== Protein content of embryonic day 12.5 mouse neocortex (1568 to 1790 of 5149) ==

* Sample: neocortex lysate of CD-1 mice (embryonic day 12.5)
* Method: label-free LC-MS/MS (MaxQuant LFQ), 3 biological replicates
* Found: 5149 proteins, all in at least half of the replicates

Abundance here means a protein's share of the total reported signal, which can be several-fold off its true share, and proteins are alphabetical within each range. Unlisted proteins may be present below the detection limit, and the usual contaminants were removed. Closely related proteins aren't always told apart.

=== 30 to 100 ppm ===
Abcf1 (ATP-binding cassette sub-family F member 1); Acaa2 (3-ketoacyl-CoA thiolase, mitochondrial); Actr10 (Actin-related protein 10); Adrm1 (Proteasomal ubiquitin receptor ADRM1); Agrn (Agrin); Aif1l (Allograft inflammatory factor 1-like); Akap8 (A-kinase anchor protein 8); Aldh16a1 (Aldehyde dehydrogenase family 16 member A1); Anapc4 (Anaphase-promoting complex subunit 4); Ankfy1 (Rabankyrin-5); Ap3b1 (AP-3 complex subunit beta-1); Ap3d1 (AP-3 complex subunit delta-1); Armc10 (Armadillo repeat-containing protein 10); Arpc5 (Actin-related protein 2/3 complex subunit 5); Asl (Argininosuccinate lyase); Atad2 (ATPase family AAA domain-containing protein 2); Atat1 (Alpha-tubulin N-acetyltransferase 1); Atp5mf (ATP synthase F(0) complex subunit f, mitochondrial); Atp6v1c1 (V-type proton ATPase subunit C 1); Bcl7a (B-cell CLL/lymphoma 7 protein family member A); Bdh1 (D-beta-hydroxybutyrate dehydrogenase, mitochondrial); Bsg (Basigin); Btaf1 (B-TFIID TATA-box binding protein associated factor 1).
Btf3l4 (Transcription factor BTF3 homolog 4); C1qbp (Complement component 1 Q subcomponent-binding protein, mitochondrial); Cbl (E3 ubiquitin-protein ligase CBL); Ccdc88a (Girdin); Cdc42ep4 (Cdc42 effector protein 4); Cdh2 (Cadherin-2); Cdk9 (Cyclin-dependent kinase 9); Cenpv (Centromere protein V); Chmp1a (Charged multivesicular body protein 1a); Chmp5 (Charged multivesicular body protein 5); Chordc1 (Cysteine and histidine-rich domain-containing protein 1); Cirbp (Cold-inducible RNA-binding protein); Cmtr1 (Cap-specific mRNA (nucleoside-2'-O-)-methyltransferase 1); Cnot9 (CCR4-NOT transcription complex subunit 9); Col18a1 (Collagen alpha-1(XVIII) chain); Cope (Coatomer subunit epsilon); Cops8 (COP9 signalosome complex subunit 8); Coro2b (Coronin-2B); Cox4i1 (Cytochrome c oxidase subunit 4 isoform 1, mitochondrial); Cox5b (Cytochrome c oxidase subunit 5B, mitochondrial); Cox6c (Cytochrome c oxidase subunit 6C); Cpsf7 (Cleavage and polyadenylation specificity factor subunit 7); Crabp1 (Cellular retinoic acid-binding protein 1).
Crebbp (Histone lysine acetyltransferase CREBBP); Cryz (Quinone oxidoreductase); Csnk2a2 (Casein kinase II subunit alpha'); Csrp2 (Cysteine and glycine-rich protein 2); Cstf1 (Cleavage stimulation factor subunit 1); Ctc1 (CST complex subunit CTC1); Ctr9 (RNA polymerase-associated protein CTR9 homolog); Dcaf8 (DDB1- and CUL4-associated factor 8); Dcc (Netrin receptor DCC); Dctn4 (Dynactin subunit 4); Dcun1d1 (DCN1-like protein 1); Ddx27 (Probable ATP-dependent RNA helicase DDX27); Dnm3 (Dynamin-3); Dock11 (Dedicator of cytokinesis protein 11); Drg2 (Developmentally-regulated GTP-binding protein 2); Echs1 (Enoyl-CoA hydratase, mitochondrial); Edf1 (Endothelial differentiation-related factor 1); Efnb1 (Ephrin-B1); Elac2 (Zinc phosphodiesterase ELAC protein 2); Emc1 (ER membrane protein complex subunit 1); Emd (Emerin); Eny2 (Transcription and mRNA export factor ENY2); Epha4 (Ephrin type-A receptor 4).
Epha5 (Ephrin type-A receptor 5); Ephb2 (Ephrin type-B receptor 2); Ergic1 (Endoplasmic reticulum-Golgi intermediate compartment protein 1); Exosc10 (Exosome complex component 10); Fbxo22 (F-box only protein 22); Fermt2 (Fermitin family homolog 2); Fmnl2 (Formin-like protein 2); Gabpa (GA-binding protein alpha chain); Gak (Cyclin-G-associated kinase); Gatad2a (Transcriptional repressor p66 alpha); Gclm (Glutamate--cysteine ligase regulatory subunit); Gdpd1 (Lysophospholipase D GDPD1); Gga1 (ADP-ribosylation factor-binding protein GGA1); Gldc (Glycine dehydrogenase (decarboxylating), mitochondrial); Gna11 (Guanine nucleotide-binding protein subunit alpha-11); Gnai3 (Guanine nucleotide-binding protein G(i) subunit alpha-3); Gnl1 (Guanine nucleotide-binding protein-like 1); Gphn (Gephyrin); Gpsm1 (G-protein-signaling modulator 1); Gpx4 (Phospholipid hydroperoxide glutathione peroxidase GPX4); Gtf2b (Transcription initiation factor IIB); Gtf2e1 (General transcription factor IIE subunit 1); Gtf3c4 (General transcription factor 3C polypeptide 4).
Gtpbp4 (GTP-binding protein 4); H1-1 (Histone H1.1); Hmgcl (Hydroxymethylglutaryl-CoA lyase, mitochondrial); Isyna1 (Inositol-3-phosphate synthase 1); Itgb1 (Integrin beta-1); Itsn1 (Intersectin-1); Ivd (Isovaleryl-CoA dehydrogenase, mitochondrial); Iws1 (Protein IWS1 homolog); Kctd15 (BTB/POZ domain-containing protein KCTD15); Kif13b (Kinesin-like protein); Klc2 (Kinesin light chain); Lamb1 (Laminin subunit beta-1); Larp4b (La-related protein 4B); Lman2 (Vesicular integral-membrane protein VIP36); Lrch2 (Leucine-rich repeat and calponin homology domain-containing protein 2); Maged1 (Melanoma-associated antigen D1); Mak16 (Protein MAK16 homolog); Map2k2 (Dual specificity mitogen-activated protein kinase kinase 2); Map7d1 (MAP7 domain-containing protein 1); Med23 (Mediator of RNA polymerase II transcription subunit 23); Mex3a (Mex3 RNA binding family member A); Msi2 (RNA-binding protein Musashi homolog 2); Nat10 (RNA cytidine acetyltransferase).
Ndrg3 (Protein NDRG3); Ndufs5 (NADH dehydrogenase [ubiquinone] iron-sulfur protein 5); Ndufv2 (NADH dehydrogenase [ubiquinone] flavoprotein 2, mitochondrial); Nedd8 (Ubiquitin-like protein NEDD8); Nek9 (Serine/threonine-protein kinase Nek9); Nipsnap1 (Protein NipSnap homolog 1); Nosip (Nitric oxide synthase-interacting protein); Nr2f1 (COUP transcription factor 1); Nt5c (5'(3')-deoxyribonucleotidase, cytosolic type); Nt5c3b (7-methylguanosine phosphate-specific 5'-nucleotidase); Ntmt1 (N-terminal Xaa-Pro-Lys N-methyltransferase 1); Nudcd2 (NudC domain-containing protein 2); Nudt5 (ADP-sugar pyrophosphatase); Nup35 (Nucleoporin NUP35); Nup88 (Nuclear pore complex protein Nup88); Ogfr (Opioid growth factor receptor); Opa1 (Dynamin-like GTPase OPA1, mitochondrial); P4ha1 (Prolyl 4-hydroxylase subunit alpha-1); Parva (Alpha-parvin); Pcyt1a (Choline-phosphate cytidylyltransferase A); Pdcd11 (Protein RRP5 homolog); Pde1b (Dual specificity calcium/calmodulin-dependent 3',5'-cyclic nucleotide phosphodiesterase 1B); Pdxp (Chronophin).
Pgap1 (GPI inositol-deacylase); Phc2 (Polyhomeotic-like protein 2); Picalm (Phosphatidylinositol-binding clathrin assembly protein); Pin1 (Peptidyl-prolyl cis-trans isomerase NIMA-interacting 1); Plin3 (Perilipin-3); Pold2 (DNA polymerase delta subunit 2); Polr2c (DNA-directed RNA polymerase II subunit RPB3); Polr2e (DNA-directed RNA polymerases I, II, and III subunit RPABC1); Polr2h (DNA-directed RNA polymerases I, II, and III subunit RPABC3); Ppil4 (Peptidyl-prolyl cis-trans isomerase-like 4); Ppp3ca (Protein phosphatase 3 catalytic subunit alpha); Ppp4r1 (Serine/threonine-protein phosphatase 4 regulatory subunit 1); Ppwd1 (Peptidylprolyl isomerase domain and WD repeat-containing protein 1); Prdx3 (Thioredoxin-dependent peroxide reductase, mitochondrial); Prim1 (DNA primase small subunit); Prpf3 (U4/U6 small nuclear ribonucleoprotein Prp3); Psph (Phosphoserine phosphatase); Ptpn23 (Tyrosine-protein phosphatase non-receptor type 23); Pycr3 (Pyrroline-5-carboxylate reductase 3); Pym1 (Partner of Y14 and mago); Rab10 (Ras-related protein Rab-10); Rab5a (Ras-related protein Rab-5A); Rab8a (Ras-related protein Rab-8A).
Rbm42 (RNA-binding protein 42); Rbm5 (RNA-binding protein 5); Rbm6 (RNA binding motif protein 6); Rbmx (RNA-binding motif protein, X chromosome); Rfc3 (Replication factor C subunit 3); Rfc5 (Replication factor C subunit 5); Rnaseh2a (Ribonuclease H2 subunit A); Rnf40 (E3 ubiquitin-protein ligase BRE1B); Rprd1a (Regulation of nuclear pre-mRNA domain-containing protein 1A); Rrbp1 (Ribosome-binding protein 1); Rrp12 (RRP12-like protein); Rrs1 (Ribosome biogenesis regulatory protein homolog); Sarm1 (NAD(+) hydrolase SARM1); Scrib (Protein scribble homolog); Sec22b (Vesicle-trafficking protein SEC22b); Sfrp1 (Secreted frizzled-related protein 1); Sfxn1 (Sideroflexin-1); Slc25a12 (Electrogenic aspartate/glutamate antiporter SLC25A12, mitochondrial); Smad4 (Mothers against decapentaplegic homolog 4); Smarcb1 (SWI/SNF-related matrix-associated actin-dependent regulator of chromatin subfamily B member 1); Snap91 (Clathrin coat assembly protein AP180); Snx27 (Sorting nexin-27); Sorbs2 (Sorbin and SH3 domain-containing protein 2).
Sox3 (Transcription factor SOX-3); Spag7 (Sperm-associated antigen 7); Sptlc2 (Serine palmitoyltransferase 2); Stau1 (Double-stranded RNA-binding protein Staufen homolog 1); Stoml2 (Stomatin-like protein 2, mitochondrial); Stt3a (Dolichyl-diphosphooligosaccharide--protein glycosyltransferase subunit STT3A); Stt3b (Dolichyl-diphosphooligosaccharide--protein glycosyltransferase subunit STT3B); Swap70 (Switch-associated protein 70); Tbcc (Tubulin-specific chaperone C); Tenm4 (Teneurin-4); Tf (Serotransferrin); Tfip11 (Tuftelin-interacting protein 11); Thumpd3 (tRNA (guanine(6)-N(2))-methyltransferase THUMP3); Tial1 (Nucleolysin TIAR); Timm8b (Mitochondrial import inner membrane translocase subunit Tim8 B); Tmx1 (Thioredoxin-related transmembrane protein 1); Tomm70 (Mitochondrial import receptor subunit TOM70); Tpm3 (Tropomyosin 3, gamma); Trappc3 (Trafficking protein particle complex subunit 3); Trim2 (Tripartite motif-containing protein 2); Trim33 (E3 ubiquitin-protein ligase TRIM33); Trio (Triple functional domain protein); Trip13 (Pachytene checkpoint protein 2 homolog).
Trmt2a (tRNA (uracil-5-)-methyltransferase homolog A); Tsr1 (Pre-rRNA-processing protein TSR1 homolog); Tubgcp3 (Gamma-tubulin complex component 3); Ube2d1 (Ubiquitin-conjugating enzyme E2 D1); Ubfd1 (Ubiquitin domain-containing protein UBFD1); Ubqln2 (Ubiquilin-2); Ugdh (UDP-glucose 6-dehydrogenase); Usp15 (Ubiquitin carboxyl-terminal hydrolase 15); Usp24 (Ubiquitin carboxyl-terminal hydrolase 24); Vps28 (Vacuolar protein sorting-associated protein 28 homolog); Vps37b (Vacuolar protein sorting-associated protein 37B); Wdr18 (WD repeat-containing protein 18); Wdr37 (WD repeat-containing protein 37); Xrcc1 (DNA repair protein XRCC1); Zc3h7b (Zinc finger CCCH type containing 7B); Zw10 (Centromere/kinetochore protein zw10 homolog).